== SMPD1 Sphingomyelin phosphodiesterase, Homo sapiens [P17405] (entries 1 to 156 of 312) ==

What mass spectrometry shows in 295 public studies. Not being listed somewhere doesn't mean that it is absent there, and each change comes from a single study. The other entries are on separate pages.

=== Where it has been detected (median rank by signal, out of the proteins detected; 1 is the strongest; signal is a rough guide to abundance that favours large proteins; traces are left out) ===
semen [#380 of 1300 (2 studies, 140 to 620)]
melanoma cells [#950 of 7400 (1 study)]
valve interstitial cells [#1100 of 7600 (1 study)]
aqueous humor [#770 of 1500 (2 studies, 580 to 960)]
iPSC-derived endothelial cells [#1600 of 6700 (1 study)]
stratum corneum [#1200 of 3500 (1 study)]
iPSC-derived astrocytes [#1700 of 6800 (4 studies, 500 to 2000)]
MNT-1 cells [#1600 of 5800 (2 studies, 930 to 2300)]
synovial fibroblasts [#1700 of 6000 (1 study)]
proximal tubular epithelial cells [#1800 of 6400 (1 study)]
lung endothelial cells [#2000 of 8500 (1 study)]
cultured adipocytes [#1700 of 6000 (1 study)]
kidney endothelial cells [#2100 of 8500 (1 study)]
cardiac endothelial cells [#2100 of 8400 (1 study)]
soleus muscle [#1700 of 5800 (1 study)]
aortic endothelial cells [#2100 of 8600 (1 study)]
cardiac fibroblasts [#1400 of 3200 (2 studies, 1100 to 1600)]
pancreatic islets [#2000 of 6900 (1 study)]
astrocytes [#1700 of 4800 (2 studies, 1600 to 1800)]
blood outgrowth endothelial cells [#2300 of 8300 (1 study)]
hepatocyte-like cells [#1500 of 3300 (1 study)]
glioblastoma primary cells [#1400 of 3200 (1 study)]
tear fluid [#1300 of 2700 (4 studies, 720 to 1900)]
endothelial colony forming cells [#2400 of 8300 (1 study)]
hepatic stellate cells [#2100 of 6400 (1 study)]
diffuse intrinsic pontine glioma cells [#1500 of 3300 (1 study)]
astrocytes (Homo sapiens with Human immunodeficiency virus 1 with Severe acute respiratory syndrome coronavirus 2) [#2000 of 5600 (1 study)]
dermal fibroblasts [#2000 of 5800 (6 studies, 1200 to 3400)]
astrocytes (Homo sapiens with Severe acute respiratory syndrome coronavirus 2) [#2000 of 5600 (1 study)]
Tig120 fibroblasts [#1600 of 3500 (1 study)]
bone marrow mesenchymal stromal cells [#1900 of 4800 (2 studies, 980 to 2800)]
coronary artery endothelial cells [#1900 of 4800 (2 studies, 1700 to 2200)]
3D bone model [#1600 of 3300 (1 study)]
liver endothelial cells [#2600 of 8400 (1 study)]
bone marrow mesenchymal stem cells [#1800 of 4000 (1 study)]
urine [#1300 of 2100 (2 studies)]
sperm [#1900 of 4000 (5 studies, 1100 to 3500)]
ReN-derived astrocytes [#1400 of 2300 (1 study)]
brain endothelial cells [#2800 of 8500 (1 study)]
HUVEC [#2800 of 8500 (3 studies, 1100 to 6500)]
cancer-associated fibroblasts [#2500 of 6700 (2 studies, 2000 to 3000)]
skin fibroblasts [#2000 of 4500 (5 studies, 1300 to 3100)]
white matter [#2500 of 6900 (1 study)]
pancreatic β-like cell spheroids [#1500 of 2400 (1 study)]
granulosa cells [#2100 of 4600 (3 studies, 1400 to 2800)]
kidney tubular epithelial cells [#3000 of 9200 (1 study)]
fibroblasts [#2400 of 5700 (4 studies, 1400 to 3900)]
dentate gyrus [#2200 of 4900 (1 study)]
SK-MEL-28 cells [#2700 of 7000 (2 studies, 1700 to 3600)]
induced hepatocytes [#2500 of 5900 (1 study)]
colon goblet cells [#2700 of 6800 (1 study)]
HT-1080 cells [#2700 of 6900 (2 studies, 2700 to 2800)]
bone marrow stromal stem cells [#2000 of 3700 (1 study)]
iPSC-derived dopaminergic neurons [#3100 of 8800 (1 study)]
cerebral cortex [#2600 of 6100 (2 studies, 2500 to 2700)]
skeletal muscle myotubes [#1900 of 3300 (1 study)]
LNCaP cells [#2600 of 6100 (6 studies, 1600 to 3400)]
GAMG cells [#2800 of 6600 (1 study)]
iPSC-derived cardiomyocytes [#3200 of 8800 (2 studies, 2500 to 3900)]
choroid plexus organoids [#2700 of 6300 (1 study)]
cholangiocytes [#3000 of 7500 (1 study)]
hepatocyte spheroids [#2100 of 3700 (1 study)]
cardiac microtissue [#2000 of 3300 (1 study)]
dental pulp stem cells [#2300 of 4400 (1 study)]
brain microvascular endothelial cells [#2600 of 5100 (4 studies, 2300 to 4400)]
HMC3 cells [#3200 of 8100 (2 studies, 3000 to 3400)]
umbilical vein endothelial cells [#2700 of 5600 (2 studies, 2400 to 3000)]
myoblasts [#2100 of 3400 (1 study)]
organotypic epidermis [#3000 of 6700 (1 study)]
MRC-5 cells [#2800 of 5900 (1 study)]
myoblasts (Homo sapiens with Zika virus) [#2100 of 3300 (1 study)]
hepatocytes [#2600 of 5100 (1 study)]
bone marrow mesenchymal progenitor cells [#2200 of 3500 (1 study)]
A673 cells [#2900 of 5900 (2 studies, 2400 to 3300)]
glioblastoma cells [#3200 of 7200 (3 studies, 1200 to 4400)]
kidney tubules [#2700 of 5000 (1 study)]
dermal lymphatic endothelial cells [#2600 of 4600 (1 study)]
glioma stem cells [#3200 of 7000 (1 study)]
MRC-5 cells (Homo sapiens with Simian adenovirus Y25 with Severe acute respiratory syndrome coronavirus 2) [#3000 of 5900 (1 study)]
pancreatic duct-like organoids [#2500 of 4200 (1 study)]
ARPE-19 cells [#3600 of 8300 (1 study)]
HSMM-C3 cells [#2500 of 4100 (1 study)]
OVCAR-3 cells [#3700 of 8700 (2 studies, 3500 to 3800)]
adrenal gland [#3400 of 6900 (2 studies, 3100 to 3600)]
renal proximal tubular epithelial cells (Homo sapiens with BK polyomavirus) [#3300 of 6400 (1 study)]
A-498 cells [#3500 of 7400 (1 study)]
fibroblasts (Homo sapiens with Human betaherpesvirus 5) [#3400 of 6900 (1 study)]
WaGa cells (Homo sapiens with Merkel cell polyomavirus) [#2600 of 4000 (1 study)]
HFF-1 cells (Homo sapiens with Human betaherpesvirus 5) [#2900 of 5100 (1 study)]
RPE1 cells [#2700 of 4200 (2 studies, 1900 to 3400)]
BT-474 cells [#3200 of 5800 (4 studies, 2400 to 5900)]
SaOS-2 cells [#3100 of 5400 (2 studies, 2300 to 3800)]
carotid atherosclerotic plaque [#2800 of 4400 (1 study)]
HFFF-TERT fibroblasts (Homo sapiens with human cytomegalovirus) [#3200 of 5800 (1 study)]
intestinal organoid monolayers (Homo sapiens with microbial community) [#3400 of 6300 (1 study)]
kidney cortex [#3300 of 6200 (1 study)]
occipital artery [#2800 of 4200 (1 study)]
pancreatic stellate cells [#2800 of 4200 (1 study)]
temporal artery [#2800 of 4200 (1 study)]
myotubes [#3000 of 4800 (1 study)]
NCI-H660 cells [#4200 of 9500 (1 study)]
mesenchymal stem cells [#3100 of 5100 (2 studies, 1300 to 4900)]
liver [#3300 of 5600 (3 studies, 2800 to 4300)]
cerebral organoids [#3600 of 6500 (2 studies, 3000 to 4100)]
liver sinusoidal endothelial cells [#3700 of 6800 (1 study)]
kidney [#3000 of 4500 (3 studies, 2500 to 3000)]
hippocampus [#2900 of 4200 (1 study)]
BJ-5ta cells [#3600 of 6400 (1 study)]
mesangial cells [#3800 of 6800 (1 study)]
HepG2 cells [#3700 of 6600 (2 studies, 2000 to 5500)]
iPSC-derived neural cells [#4200 of 8300 (1 study)]
SUM159PT cells [#3600 of 6000 (2 studies, 3200 to 3900)]
MDA-MB-231 cells [#4500 of 9300 (2 studies, 3500 to 5400)]
U251 cells [#3400 of 5400 (1 study)]
VCaP cells [#3700 of 6300 (2 studies, 3600 to 3700)]
H4 cells [#3300 of 5100 (1 study)]
NCI-H2030 cells [#3300 of 5000 (1 study)]
entorhinal cortex [#3300 of 4800 (1 study)]
H441 cells [#4100 of 7600 (1 study)]
pericytes [#3800 of 6500 (1 study)]
HEK293 cells [#4300 of 8200 (4 studies, 4000 to 5500)]
brain [#3800 of 6300 (1 study)]
kidney tubulointerstitium [#4000 of 6800 (1 study)]
pericytes (Homo sapiens with Severe acute respiratory syndrome coronavirus 2) [#3900 of 6500 (1 study)]
LNCaP AI cells [#4000 of 6700 (1 study)]
cardiac organoids [#4000 of 6600 (1 study)]
PC-3 cells [#3500 of 5200 (4 studies, 2500 to 6000)]
iPSC-derived macrophages [#3900 of 6400 (2 studies, 2500 to 5400)]
CD8+ CAR-T cells [#3900 of 6400 (1 study)]
medulloblastoma [#4500 of 8200 (1 study)]
Ewing sarcoma cells [#4200 of 7300 (1 study)]
transplanted colon organoids [#4100 of 6700 (1 study)]
medulloblastoma tumor [#4500 of 8300 (1 study)]
pericytes (Homo sapiens with Human immunodeficiency virus 1 with Severe acute respiratory syndrome coronavirus 2) [#4100 of 6500 (1 study)]
DLD-1 cells [#4600 of 8100 (2 studies, 3400 to 5700)]
induced neurons [#4700 of 8700 (2 studies, 2800 to 6700)]
TT cells [#4600 of 8100 (1 study)]
skin tumor [#4100 of 6500 (1 study)]
skin organoid epidermis [#4300 of 7100 (1 study)]
liver spheroids [#4000 of 5900 (1 study)]
WM239A cells [#4400 of 7200 (1 study)]
COR-L24 cells [#4800 of 8500 (1 study)]
IMR-90 cells [#4500 of 7500 (1 study)]
iPSC-derived neurons [#4700 of 8100 (3 studies, 3400 to 5000)]
DKFZ-BT66 cells [#4000 of 5700 (1 study)]
prostate cancer cells [#5200 of 9600 (1 study)]
Caco-2 cells [#4600 of 7400 (1 study)]
Caco-2 cells (Homo sapiens with Severe acute respiratory syndrome coronavirus 2) [#4600 of 7400 (1 study)]
articular chondrocytes [#4600 of 7200 (1 study)]
exocrine pancreas [#4400 of 6700 (1 study)]
SW620 cells [#4600 of 7200 (1 study)]
MelJuSo cells [#4400 of 6700 (1 study)]
lung [#5400 of 9800 (2 studies, 5200 to 5600)]
HFF-1 cells [#4700 of 7200 (2 studies, 3100 to 6300)]
HEK293T cells [#4800 of 7400 (2 studies, 3900 to 5700)]
MCF-7 cells [#5100 of 8200 (2 studies, 4900 to 5300)]